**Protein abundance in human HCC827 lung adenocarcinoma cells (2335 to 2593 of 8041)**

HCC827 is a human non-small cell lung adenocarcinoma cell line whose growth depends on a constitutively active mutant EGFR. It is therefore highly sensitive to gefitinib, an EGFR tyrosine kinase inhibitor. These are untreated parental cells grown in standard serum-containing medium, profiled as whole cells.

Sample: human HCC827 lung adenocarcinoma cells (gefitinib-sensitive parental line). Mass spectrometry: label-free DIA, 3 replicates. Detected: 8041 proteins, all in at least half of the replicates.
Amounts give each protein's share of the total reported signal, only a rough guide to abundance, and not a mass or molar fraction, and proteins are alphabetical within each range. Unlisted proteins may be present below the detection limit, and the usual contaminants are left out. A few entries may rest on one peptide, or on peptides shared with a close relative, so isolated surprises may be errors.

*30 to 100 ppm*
Gene name	Protein
AACS	Acetoacetyl-CoA synthetase
ACSL3	Fatty acid CoA ligase Acsl3
ACTR1A	Alpha-centractin
ACTR1B	Beta-centractin
ADCY7	Adenylate cyclase type 7
ADI1	Acireductone dioxygenase
ADRM1	Proteasomal ubiquitin receptor ADRM1
AFAP1L2	Actin filament-associated protein 1-like 2
AGPS	Alkyldihydroxyacetonephosphate synthase, peroxisomal
AHCTF1	Protein ELYS
ALG6	Dolichyl pyrophosphate Man9GlcNAc2 alpha-1,3-glucosyltransferase
ANAPC1	Anaphase-promoting complex subunit 1
ANAPC7	Anaphase-promoting complex subunit 7
AP2A2	AP-2 complex subunit alpha-2
AP2M1	AP-2 complex subunit mu
APOL2	Apolipoprotein L2
AREL1	Apoptosis-resistant E3 ubiquitin protein ligase 1
ARFGEF2	Brefeldin A-inhibited guanine nucleotide-exchange protein 2
ARHGDIB	Rho GDP-dissociation inhibitor 2
ARHGEF2	Rho guanine nucleotide exchange factor 2
ARL6IP5	PRA1 family protein 3
ASPSCR1	Tether containing UBX domain for GLUT4
ATAD2	ATPase family AAA domain-containing protein 2
ATG7	Ubiquitin-like modifier-activating enzyme ATG7
ATM	Serine-protein kinase ATM
ATP6V1G1	V-type proton ATPase subunit G 1
B3GAT3	Galactosylgalactosylxylosylprotein 3-beta-glucuronosyltransferase 3
BCR	Breakpoint cluster region protein
BCS1L	Mitochondrial chaperone BCS1
BRD2	Bromodomain-containing protein 2
BUB1	Mitotic checkpoint serine/threonine-protein kinase BUB1
CARM1	Histone-arginine methyltransferase CARM1
CCAR1	Cell division cycle and apoptosis regulator protein 1
CCDC59	Thyroid transcription factor 1-associated protein 26
CCDC93	Coiled-coil domain-containing protein 93
CCDC97	Coiled-coil domain-containing protein 97
CDK12	Cyclin-dependent kinase 12
CDKAL1	Threonylcarbamoyladenosine tRNA methylthiotransferase
CEP170B	Centrosomal protein of 170 kDa protein B
CLTA	Clathrin light chain A
COG7	Conserved oligomeric Golgi complex subunit 7
COPS5	COP9 signalosome complex subunit 5
COX14	Cytochrome c oxidase assembly protein COX14
CPT2	Carnitine O-palmitoyltransferase 2, mitochondrial
CRYBG3	Very large A-kinase anchor protein
CTSS	Cathepsin S
CWF19L2	CWF19-like protein 2
CXCL1	Growth-regulated alpha protein
CYC1	Cytochrome c1, heme protein, mitochondrial
CYFIP2	Cytoplasmic FMR1-interacting protein 2
DAG1	Dystroglycan 1
DAP3	Small ribosomal subunit protein mS29
DARS2	Aspartate--tRNA ligase, mitochondrial
DCTN2	Dynactin subunit 2
DCTPP1	dCTP pyrophosphatase 1
DCUN1D1	DCN1-like protein 1
DDAH1	N(G),N(G)-dimethylarginine dimethylaminohydrolase 1
DHPS	Deoxyhypusine synthase
DHX36	ATP-dependent DNA/RNA helicase DHX36
DICER1	Endoribonuclease Dicer
DNAJB4	DnaJ homolog subfamily B member 4
DNAJC11	DnaJ homolog subfamily C member 11
DPCD	Protein DPCD
DTX3L	E3 ubiquitin-protein ligase DTX3L
ECE1	Endothelin-converting enzyme 1
EEPD1	Endonuclease/exonuclease/phosphatase family domain-containing protein 1
EFL1	Elongation factor-like GTPase 1
EHD4	EH domain-containing protein 4
EIF2B4	Translation initiation factor eIF2B subunit delta
EIF4G2	Eukaryotic translation initiation factor 4 gamma 2
EIPR1	EARP and GARP complex-interacting protein 1
EPB41L2	Band 4.1-like protein 2
EPHA2	Ephrin type-A receptor 2
ETV6	Transcription factor ETV6
FAM83B	Protein FAM83B
FAM83H	Protein FAM83H
FIGNL1	Fidgetin-like protein 1
FUCA2	Plasma alpha-L-fucosidase
FUT8	Alpha-(1,6)-fucosyltransferase
GAK	Cyclin-G-associated kinase
GALT	Galactose-1-phosphate uridylyltransferase
GFM2	Ribosome-releasing factor 2, mitochondrial
GFUS	GDP-L-fucose synthase
GGH	Gamma-glutamyl hydrolase
GLRX5	Glutaredoxin-related protein 5, mitochondrial
GNL1	Guanine nucleotide-binding protein-like 1
GNL3	Guanine nucleotide-binding protein-like 3
GOLGA2	Golgin subfamily A member 2
GOLPH3	Golgi phosphoprotein 3
GOT1	Aspartate aminotransferase, cytoplasmic
GPD1L	Glycerol-3-phosphate dehydrogenase 1-like protein
GTF2F1	General transcription factor IIF subunit 1
GTF3C2	General transcription factor 3C polypeptide 2
H1-10	Histone H1.10
HCCS	Holocytochrome c-type synthase
HECTD1	E3 ubiquitin-protein ligase HECTD1
HLTF	Helicase-like transcription factor
HM13	Signal peptide peptidase
HMGN5	High mobility group nucleosome-binding domain-containing protein 5
HMMR	Hyaluronan mediated motility receptor
HOMER3	Homer protein homolog 3
HPDL	4-hydroxyphenylpyruvate dioxygenase-like protein
HPF1	Histone PARylation factor 1
IL6ST	Interleukin-6 receptor subunit beta
INTS2	Integrator complex subunit 2
IRAK1	Interleukin-1 receptor-associated kinase 1
ITPR3	Inositol 1,4,5-trisphosphate-gated calcium channel ITPR3
KAT2A	Histone acetyltransferase KAT2A
KCTD12	BTB/POZ domain-containing protein KCTD12
KDM4A	Lysine-specific demethylase 4A
KIF20A	Kinesin-like protein KIF20A
KIF23	Kinesin-like protein KIF23
LAMB1	Laminin subunit beta-1
LAMTOR1	Ragulator complex protein LAMTOR1
LAMTOR3	Ragulator complex protein LAMTOR3
LDAH	Lipid droplet-associated hydrolase
LEMD2	LEM domain-containing protein 2
LGALS8	Galectin-8
LMAN2L	VIP36-like protein
LSM7	U6 snRNA-associated Sm-like protein LSm7
MAP1LC3B2/MAP1LC3B	Microtubule-associated protein 1 light chain 3 beta 2
MAP2K1	Dual specificity mitogen-activated protein kinase kinase 1
MAP4K3	Mitogen-activated protein kinase kinase kinase kinase 3
MAPK14	Mitogen-activated protein kinase 14
MBIP	MAP3K12-binding inhibitory protein 1
MCAT	Malonyl-CoA-acyl carrier protein transacylase, mitochondrial
METTL17	Ribosome assembly protein METTL17, mitochondrial
MGST3	Glutathione S-transferase 3, mitochondrial
MICU2	Calcium uptake protein 2, mitochondrial
MIDEAS	Mitotic deacetylase-associated SANT domain protein
MIEF1	Mitochondrial ribosome and complex I assembly factor AltMIEF1
MLEC	Malectin
MRPL53	Large ribosomal subunit protein mL53
MRPS2	Small ribosomal subunit protein uS2m
MRPS28	Small ribosomal subunit protein bS1m
MYO19	Unconventional myosin-XIX
MZT2B	Mitotic-spindle organizing protein 2B
NCAPD3	Condensin-2 complex subunit D3
NDC1	Nucleoporin NDC1
NDUFAF4	NADH dehydrogenase [ubiquinone] 1 alpha subcomplex assembly factor 4
NDUFS3	NADH dehydrogenase [ubiquinone] iron-sulfur protein 3, mitochondrial
NELFCD	Negative elongation factor C/D
NME7	Nucleoside diphosphate kinase homolog 7
NOTCH2	Neurogenic locus notch homolog protein 2
NSD2	Histone-lysine N-methyltransferase NSD2
NUP205	Nuclear pore complex protein Nup205
NUP50	Nuclear pore complex protein Nup50
NUP54	Nucleoporin p54
OGDH	2-oxoglutarate dehydrogenase complex component E1
OPA1	Dynamin-like GTPase OPA1, mitochondrial
OTUD4	OTU domain-containing protein 4
P4HA2	Prolyl 4-hydroxylase subunit alpha-2
PAFAH2	Platelet-activating factor acetylhydrolase 2, cytoplasmic
PAIP1	Polyadenylate-binding protein-interacting protein 1
PALS1	Protein PALS1
PARP14	Protein mono-ADP-ribosyltransferase PARP14
PBRM1	Protein polybromo-1
PDLIM4	PDZ and LIM domain protein 4
PELO	Protein pelota homolog
PEX1	Peroxisomal ATPase PEX1
PEX14	Peroxisomal membrane protein PEX14
PHLDB1	Pleckstrin homology-like domain family B member 1
PITPNB	Phosphatidylinositol transfer protein beta isoform
PLOD2	Procollagen-lysine,2-oxoglutarate 5-dioxygenase 2
PML	Protein PML
POLDIP3	Polymerase delta-interacting protein 3
POLE	DNA polymerase epsilon catalytic subunit A
POLR2I	DNA-directed RNA polymerase II subunit RPB9
POP1	Ribonucleases P/MRP protein subunit POP1
PPFIA1	Liprin-alpha-1
PPP1R3D	Protein phosphatase 1 regulatory subunit 3D
PPP3CA	Protein phosphatase 3 catalytic subunit alpha
PSMB7	Proteasome subunit beta type-7
PSMD10	26S proteasome non-ATPase regulatory subunit 10
PTCD1	Pentatricopeptide repeat-containing protein 1, mitochondrial
PUM1	Pumilio homolog 1
PWWP2A	PWWP domain-containing protein 2A
QSER1	Glutamine and serine-rich protein 1
RAB11FIP1	Rab11 family-interacting protein 1
RAB3D	Ras-related protein Rab-3D
RACGAP1	Rac GTPase-activating protein 1
RALA	Ras-related protein Ral-A
RBM12B	RNA-binding protein 12B
RBM28	RNA-binding protein 28
RBM33	RNA-binding protein 33
RBMXL1	RNA binding motif protein, X-linked-like-1
RBPMS	RNA-binding protein with multiple splicing
RECQL5	ATP-dependent DNA helicase Q5
RHOT1	Mitochondrial Rho GTPase 1
RPA3	Replication protein A 14 kDa subunit
RPP40	Ribonuclease P protein subunit p40
SAFB	Scaffold attachment factor B1
SAMM50	Sorting and assembly machinery component 50 homolog
SARNP	SAP domain-containing ribonucleoprotein
SCO1	Protein SCO1 homolog, mitochondrial
SCRN1	Secernin-1
SEC13	Protein SEC13 homolog
SEC24D	Protein transport protein Sec24D
SEC61B	Protein transport protein Sec61 subunit beta
SEPTIN10	Septin-10
SH3BGRL	Adapter SH3BGRL
SH3BP4	SH3 domain-binding protein 4
SH3D19	SH3 domain-containing protein 19
SIAH1	E3 ubiquitin-protein ligase SIAH1
SLTM	SAFB-like transcription modulator
SMARCA4	SWI/SNF-related matrix-associated actin-dependent regulator of chromatin subfamily A member 4
SMARCD2	SWI/SNF-related matrix-associated actin-dependent regulator of chromatin subfamily D member 2
SMC3	Structural maintenance of chromosomes protein 3
SMYD3	Histone-lysine N-methyltransferase SMYD3
SORT1	Sortilin
SPAST	Spastin
SRM	Spermidine synthase
SRRT	Serrate RNA effector molecule homolog
STUB1	E3 ubiquitin-protein ligase CHIP
STX6	Syntaxin-6
SUCLG2	Succinate--CoA ligase [GDP-forming] subunit beta, mitochondrial
SUPT6H	Transcription elongation factor SPT6
SYPL1	Synaptophysin-like protein 1
TAPBPL	Tapasin-related protein
TAX1BP3	Tax1-binding protein 3
TC2N	Tandem C2 domains nuclear protein
TCEA1	Transcription elongation factor A protein 1
TMEM223	Transmembrane protein 223
TOMM22	Mitochondrial import receptor subunit TOM22 homolog
TOMM5	Mitochondrial import receptor subunit TOM5 homolog
TOMM70	Mitochondrial import receptor subunit TOM70
TPCN1	Two pore channel protein 1
TRA2A	Transformer-2 protein homolog alpha
TRIM27	Zinc finger protein RFP
TRIM5	Tripartite motif-containing protein 5
TRIM56	E3 ubiquitin-protein ligase TRIM56
TRIP13	Pachytene checkpoint protein 2 homolog
TRMT112	Multifunctional methyltransferase subunit TRM112-like protein
TSC2	Tuberin
TSN	Translin
TSTD1	Thiosulfate:glutathione sulfurtransferase
TTC1	Tetratricopeptide repeat protein 1
TTI1	TELO2-interacting protein 1 homolog
UBA2	SUMO-activating enzyme subunit 2
UBE4B	Ubiquitin conjugation factor E4 B
UBR5	E3 ubiquitin-protein ligase UBR5
UBXN1	UBX domain-containing protein 1
UFD1	Ubiquitin recognition factor in ER-associated degradation protein 1
UQCRFS1	Cytochrome b-c1 complex subunit Rieske, mitochondrial
USP15	Ubiquitin carboxyl-terminal hydrolase 15
USP39	Ubiquitin carboxyl-terminal hydrolase 39
UTP14A	U3 small nucleolar RNA-associated protein 14 homolog A
VPS13A	Intermembrane lipid transfer protein VPS13A
VPS18	Vacuolar protein sorting-associated protein 18 homolog
VPS29	Vacuolar protein sorting-associated protein 29
WDR12	Ribosome biogenesis protein WDR12
WDR36	WD repeat-containing protein 36
WRNIP1	ATPase WRNIP1
XPO5	Exportin-5
YY1	Transcriptional repressor protein YY1
ZBTB20	Zinc finger and BTB domain-containing protein 20
ZC3H11A	Zinc finger CCCH domain-containing protein 11A
ZNF280C	Zinc finger protein 280C
ZNF638	Zinc finger protein 638